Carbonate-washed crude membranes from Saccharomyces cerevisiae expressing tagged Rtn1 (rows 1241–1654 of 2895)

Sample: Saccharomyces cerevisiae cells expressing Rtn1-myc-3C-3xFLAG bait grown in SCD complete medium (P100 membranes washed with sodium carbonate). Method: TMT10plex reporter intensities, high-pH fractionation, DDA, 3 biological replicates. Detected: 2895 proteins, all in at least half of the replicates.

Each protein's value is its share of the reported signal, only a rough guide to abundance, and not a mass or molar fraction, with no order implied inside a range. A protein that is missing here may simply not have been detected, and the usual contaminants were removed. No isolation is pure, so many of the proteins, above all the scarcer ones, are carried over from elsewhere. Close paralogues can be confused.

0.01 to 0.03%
* AAT1 — known location: mitochondrion
* ABF1 — known location: nucleus
* AGP2 — known location: membrane
* AIM25 — known location: mitochondrion
* ALG3 — known location: endoplasmic reticulum
* AMD1
* ANR2 — known location: lipid droplet
* ANY1 — known location: Golgi and late endosome membrane
* APL1 — known location: cell membrane and membrane
* APL4 — known location: cytoplasm and Golgi
* APM1 — known location: cytoplasmic vesicle and clathrin-coated vesicle membrane
* APM3 — known location: Golgi and cytoplasmic vesicle membrane
* APM4 — known location: membrane and clathrin-coated pit
* ARL1 — known location: Golgi
* ARP2 — known location: cytoplasm and cytoskeleton
* ARP4 — known location: nucleus
* ARP7 — known location: nucleus
* ASG1 — known location: nucleus
* ASM4 — known location: nucleus and nuclear pore complex
* ATG40 — known location: endoplasmic reticulum and preautophagosomal structure membrane
* ATP11 — known location: mitochondrion
* AVT3 — known location: vacuole
* BCK1 — known location: cytoplasm
* BCP1 — known location: cytoplasm and nucleus
* BDH1 — known location: cytoplasm
* BFR2 — known location: nucleus and nucleolus
* BIO2 — known location: mitochondrion
* BIR1
* BNA3 — known location: cytoplasm and mitochondrion
* BNI4
* BST1 — known location: endoplasmic reticulum
* BUD2
* BUD4 — known location: bud neck
* BUL1 — known location: cytoplasm
* CAB5 — known location: endoplasmic reticulum and mitochondrion
* CAF130 — known location: cytoplasm and nucleus
* CAF4 — known location: mitochondrion
* CAF40 — known location: cytoplasm and nucleus
* CCC2 — known location: Golgi
* CCL1
* CCS1 — known location: cytoplasm and mitochondrion
* CDC16 — known location: nucleus
* CDC55
* CET1 — known location: nucleus
* CIN8 — known location: cytoplasm and cytoskeleton
* CIT2 — known location: cytoplasm and peroxisome
* CKI1 — known location: cytoplasm
* CLA4
* CMK2
* CMP2
* CNA1
* COA1 — known location: mitochondrion
* COG6 — known location: Golgi
* COG8 — known location: Golgi
* COQ2 — known location: mitochondrion
* COX11 — known location: mitochondrion
* COX14 — known location: mitochondrion
* COX2 — known location: mitochondrion
* CRH1 — known location: secreted and cell wall
* CRM2 — known location: vacuole and mitochondrion
* CRP1
* CST26 — known location: lipid droplet
* CTF18 — known location: nucleus
* CTK1 — known location: nucleus and nucleolus
* CTO1
* CUE3 — known location: cytoplasm
* CYC3 — known location: mitochondrion
* CYT1 — known location: mitochondrion
* CYT2 — known location: mitochondrion
* DBF2 — known location: cytoplasm and cytoskeleton
* DBF20
* DBP6 — known location: nucleus and nucleolus
* DIS3 — known location: cytoplasm and mitochondrion
* DPH6 — known location: cytoplasm
* DSC3 — known location: endoplasmic reticulum
* DUR1,2
* EAF1 — known location: nucleus
* EAR1 — known location: endosome membrane and vacuole
* EBS1 — known location: nucleus and chromosome
* EHD3 — known location: mitochondrion
* EMA19 — known location: endoplasmic reticulum
* EMP65 — known location: endoplasmic reticulum and mitochondrion
* END3 — known location: cell membrane and endosome membrane
* ENV10 — known location: endoplasmic reticulum
* EPL1 — known location: nucleus
* ERV2 — known location: endoplasmic reticulum
* ESL2 — known location: cytoplasm and nucleus
* EXO70 — known location: cytoplasmic vesicle and secretory vesicle
* FAR8 — known location: cytoplasm and endoplasmic reticulum
* FAT1 — known location: lipid droplet and cell membrane
* FLC3 — known location: endoplasmic reticulum
* FOL1 — known location: mitochondrion
* FPR4 — known location: nucleus
* FRE1 — known location: cell membrane
* FRT1 — known location: endoplasmic reticulum
* GCD10 — known location: nucleus
* GDE1 — known location: cytoplasm
* GDI1 — known location: cytoplasm
* GEA1 — known location: cytoplasm and cytosol
* GEM1 — known location: mitochondrion
* GID7 — known location: nucleus and cytoplasm
* GIP3 — known location: cytoplasm and endoplasmic reticulum
* GLC7 — known location: cytoplasm and nucleus
* GPB1 — known location: cytoplasm
* GPI10 — known location: endoplasmic reticulum
* GPI12 — known location: endoplasmic reticulum
* GPI15 — known location: membrane
* GPR1 — known location: cell membrane
* GRX1 — known location: cytoplasm and nucleus
* GSY2 — known location: cytoplasm and cytosol
* GYL1 — known location: cytoplasm and bud
* GYP5 — known location: cytoplasm and bud
* HAP1 — known location: nucleus
* HCA4 — known location: nucleus and nucleolus
* HDA2 — known location: nucleus
* HER1 — known location: cytoplasm
* HOG1 — known location: cytoplasm and nucleus
* HOS3 — known location: nucleus
* HRD1 — known location: endoplasmic reticulum
* HRK1 — known location: cytoplasm
* HSF1 — known location: nucleus
* HSH155 — known location: nucleus
* HUA2 — known location: cytoplasm
* HUT1 — known location: endoplasmic reticulum
* HXT3 — known location: membrane
* INA22 — known location: mitochondrion
* INP52 — known location: cytoplasm and cytoskeleton
* IPT1 — known location: Golgi
* IRC5 — known location: nucleus
* IRR1 — known location: nucleus and chromosome
* ISW2 — known location: nucleus
* ITC1 — known location: nucleus
* IZH2 — known location: membrane
* JIP5 — known location: nucleus and nucleolus
* JJJ1 — known location: nucleus
* KAP95 — known location: cytoplasm and nucleus
* KCC4 — known location: bud neck
* KEI1 — known location: Golgi
* KEL3
* KIN3
* KKQ8 — known location: cytoplasm
* KSP1 — known location: nucleus
* KTR5 — known location: membrane
* KTR7 — known location: membrane
* LCB3 — known location: endoplasmic reticulum
* LCB5 — known location: Golgi
* LEC1 — known location: endoplasmic reticulum and lipid droplet
* LEU9 — known location: mitochondrion
* LMO1 — known location: cytoplasm and mitochondrion
* LOA1 — known location: lipid droplet and endoplasmic reticulum
* LSB3 — known location: cytoplasm
* LTE1 — known location: cytoplasm and bud
* MAK16 — known location: nucleus
* MAS1 — known location: mitochondrion
* MAS2 — known location: mitochondrion
* MCA1 — known location: cytoplasm and nucleus
* MCM3 — known location: nucleus
* MDM1 — known location: cytoplasm
* MDR1 — known location: cytoplasm
* MDS3 — known location: cytoplasm
* MEC1 — known location: nucleus
* MET18 — known location: nucleus
* MEX67 — known location: nucleus and cytoplasm
* MGS1 — known location: nucleus
* MIC12 — known location: mitochondrion
* MIP1 — known location: mitochondrion
* MKS1 — known location: nucleus
* MLH1 — known location: nucleus
* MPP10 — known location: nucleus and nucleolus
* MPS2 — known location: nucleus and cytoplasm
* MRN1 — known location: cytoplasm
* MRPL20 — known location: mitochondrion
* MRPL24 — known location: mitochondrion
* MRPL25 — known location: mitochondrion
* MRPL27 — known location: mitochondrion
* MRPL28 — known location: mitochondrion
* MRPL8 — known location: mitochondrion
* MRPS18 — known location: mitochondrion
* MRS4 — known location: mitochondrion
* MRX1 — known location: mitochondrion
* MSB2 — known location: cell membrane
* MSH1 — known location: mitochondrion
* MSS51 — known location: mitochondrion
* MUK1 — known location: cytoplasm
* MUP1 — known location: membrane
* NAB6 — known location: cytoplasm
* NAP1 — known location: cytoplasm and nucleus
* NGG1 — known location: nucleus
* NMD2 — known location: cytoplasm
* NOB1 — known location: cytoplasm and nucleus
* NOC3 — known location: nucleus and nucleolus
* NOP53 — known location: nucleus and nucleolus
* NPL4 — known location: cytoplasm and perinuclear region
* NPL6 — known location: nucleus
* NPP1 — known location: membrane
* NPR3 — known location: vacuole
* NRD1 — known location: nucleus
* NRK1
* NRT1 — known location: cell membrane
* NUP1 — known location: nucleus and nuclear pore complex
* NUP57 — known location: nucleus and nuclear pore complex
* NUP60 — known location: nucleus and nuclear pore complex
* NUP84 — known location: nucleus and nuclear pore complex
* NUR1 — known location: nucleus
* ODC1 — known location: mitochondrion
* OPT1 — known location: cell membrane
* OPY2 — known location: cell membrane and vacuole
* ORC1 — known location: nucleus
* OST2 — known location: endoplasmic reticulum
* PAN3 — known location: cytoplasm
* PDR16 — known location: lipid droplet and microsome membrane
* PDS5 — known location: nucleus
* PEA2
* PEP3 — known location: vacuole
* PEP4 — known location: vacuole
* PEP8
* PER1 — known location: endoplasmic reticulum
* PEX15 — known location: peroxisome and endoplasmic reticulum
* PEX22 — known location: peroxisome
* PEX31 — known location: peroxisome
* PEX8 — known location: peroxisome
* PFA4 — known location: endoplasmic reticulum
* PFY1 — known location: cytoplasm and cytoskeleton
* PHO81 — known location: cytoplasm and nucleus
* PHO85 — known location: cytoplasm and nucleus
* PHO87 — known location: membrane
* PIC2 — known location: mitochondrion
* PIN2 — known location: membrane
* PIP2 — known location: nucleus
* PKH1
* POL3 — known location: nucleus
* PPN1 — known location: vacuole and cytoplasm
* PPN2 — known location: vacuole
* PRI1
* PRM15 — known location: cytoplasm and nucleus
* PRM8 — known location: membrane and endoplasmic reticulum
* PRP2 — known location: nucleus
* PRP28 — known location: cytoplasm and nucleus
* PRS3 — known location: cytoplasm
* PSK2 — known location: cytoplasm
* PSP2 — known location: cytoplasm and p-body
* PTC4
* PTM1 — known location: Golgi and early endosome membrane
* QDR3 — known location: cell membrane
* RAD1 — known location: nucleus
* RAD2 — known location: nucleus
* RAD27 — known location: nucleus and nucleolus
* RAD5 — known location: cytoplasm and nucleus
* RBG1 — known location: cytoplasm
* RBG2 — known location: cytoplasm
* RCM1 — known location: nucleus and nucleolus
* RDL1 — known location: mitochondrion
* RDL2 — known location: mitochondrion
* REP1 — known location: nucleus
* RFC3 — known location: nucleus
* RFC5 — known location: nucleus
* RFT1 — known location: endoplasmic reticulum
* RGA2
* RGC1 — known location: cytoplasm
* RHO3 — known location: cell membrane
* RIC1 — known location: Golgi
* RIM11
* RIM2 — known location: mitochondrion
* RPA34 — known location: nucleus and nucleolus
* RPD3 — known location: cytoplasm and nucleus
* RPL8A — known location: cytoplasm
* RPN7 — known location: nucleus
* RPO41 — known location: mitochondrion
* RPS29B — known location: cytoplasm
* RQC1 — known location: cytoplasm
* RRP1 — known location: nucleus and nucleolus
* RRP7 — known location: nucleus and nucleolus
* RRT14 — known location: nucleus and nucleolus
* RRT8 — known location: prospore membrane and lipid droplet
* RSA3 — known location: nucleus and nucleolus
* RSC1 — known location: nucleus
* RSC3 — known location: nucleus
* RSC58 — known location: nucleus
* RTC5 — known location: cytoplasm
* RTF1 — known location: nucleus and nucleoplasm
* RTT107 — known location: nucleus
* SAC7 — known location: cytoplasm and cytoskeleton
* SAM37 — known location: mitochondrion
* SAP155 — known location: cytoplasm
* SCC4 — known location: nucleus
* SCS22 — known location: membrane
* SCS3 — known location: endoplasmic reticulum
* SDA1 — known location: nucleus and nucleolus
* SDH2 — known location: mitochondrion
* SEC1
* SEC11 — known location: endoplasmic reticulum
* SEC2 — known location: bud neck and bud tip
* SEC28 — known location: cytoplasm and Golgi
* SEC9
* SEH1 — known location: nucleus and nuclear pore complex
* SET1 — known location: nucleus and chromosome
* SFH5 — known location: cytoplasm and endoplasmic reticulum
* SGF73 — known location: nucleus and cytoplasm
* SGT1
* SHE9 — known location: mitochondrion
* SHO1 — known location: cell membrane and bud
* SIN4 — known location: nucleus
* SIP5 — known location: cytoplasm
* SIR2 — known location: nucleus and nucleolus
* SIR3 — known location: nucleus
* SIR4 — known location: nucleus
* SIS2 — known location: nucleus and cytoplasm
* SKG1 — known location: cell membrane and bud membrane
* SKG3 — known location: cytoplasm and bud neck
* SLF1
* SLG1 — known location: cell membrane
* SLM1 — known location: cell membrane
* SLY41 — known location: membrane
* SMC5 — known location: nucleus and chromosome
* SMC6 — known location: nucleus and chromosome
* SMI1 — known location: nucleus
* SMY1 — known location: cytoplasm and cytoskeleton
* SNC1 — known location: endomembrane system
* SNF5 — known location: nucleus
* SNX3 — known location: cytoplasm and Golgi
* SPO7 — known location: endoplasmic reticulum and nucleus
* SPT15 — known location: nucleus
* SPT20 — known location: nucleus
* SPT23
* SRC1 — known location: nucleus
* SRF1 — known location: membrane
* SRO7 — known location: cytoplasm and cell membrane
* SRP21 — known location: cytoplasm and nucleus
* SSQ1 — known location: mitochondrion
* SST2
* SSU1 — known location: cell membrane
* STE4
* SUM1 — known location: nucleus
* SWI6 — known location: nucleus and cytoplasm
* SYH1 — known location: cytoplasm
* TAF4 — known location: nucleus
* TAH11 — known location: cytoplasm and nucleus
* TDA1 — known location: cytoplasm and nucleus
* TDA3 — known location: cytoplasm and late endosome
* TFC4 — known location: nucleus
* TGL3 — known location: lipid droplet
* TIM11 — known location: mitochondrion
* TIM18 — known location: mitochondrion
* TMA64
* TPK2
* TPO1 — known location: cell membrane
* TRF5 — known location: nucleus and nucleolus
* TRK1 — known location: membrane
* TRS31 — known location: Golgi and endoplasmic reticulum
* TSR1 — known location: cytoplasm and nucleus
* TTI1 — known location: cytoplasm and nucleus
* TUB2 — known location: cytoplasm and cytoskeleton
* TVP38 — known location: Golgi
* UBP13
* UBX4 — known location: nucleus and cytoplasm
* UBX7 — known location: endoplasmic reticulum
* UFD1
* UFE1 — known location: endoplasmic reticulum
* UGO1 — known location: mitochondrion
* UIP4 — known location: endoplasmic reticulum and mitochondrion
* UTH1 — known location: mitochondrion and secreted
* UTP13 — known location: nucleus and nucleolus
* UTP14 — known location: nucleus and nucleolus
* UTP30 — known location: nucleus and nucleolus
* UTP5 — known location: nucleus and nucleolus
* VAC7 — known location: vacuole
* VNX1 — known location: vacuole
* VPS15 — known location: Golgi and endosome membrane
* VPS3 — known location: cytoplasm
* VPS4 — known location: endosome membrane
* VPS5 — known location: cytoplasm and Golgi
* VPS53 — known location: Golgi and endosome membrane
* VPS54 — known location: Golgi and endosome membrane
* VTH1 — known location: Golgi and endosome membrane
* WHI2
* WHI4 — known location: cytoplasm
* WSC2 — known location: cell membrane
* XDJ1 — known location: mitochondrion
* YAK1 — known location: cytoplasm and nucleus
* YBP1 — known location: cytoplasm
* YBR225W
* YCR016W
* YCR023C — known location: membrane
* YDL157C — known location: mitochondrion
* YDL180W — known location: vacuole
* YEA6 — known location: mitochondrion
* YGL117W
* YGR111W
* YGR237C
* YGR266W
* YHC1 — known location: nucleus
* YIF1 — known location: endoplasmic reticulum and Golgi
* YIL077C — known location: mitochondrion
* YIP5 — known location: membrane
* YJL193W — known location: membrane
* YJR124C — known location: membrane
* YKL075C
* YKR070W — known location: mitochondrion
* YLR287C — known location: cytoplasm
* YML018C — known location: vacuole
* YMR102C
* YMR160W
* YMR178W
* YMR196W
* YMR253C — known location: membrane
* YMR295C
* YMR310C — known location: nucleus
* YNR040W
* YPD1 — known location: cytoplasm and nucleus
* YRB2 — known location: nucleus
* YSC83 — known location: mitochondrion
* YUR1 — known location: Golgi
* ZRG17 — known location: endoplasmic reticulum
* ZRT1 — known location: membrane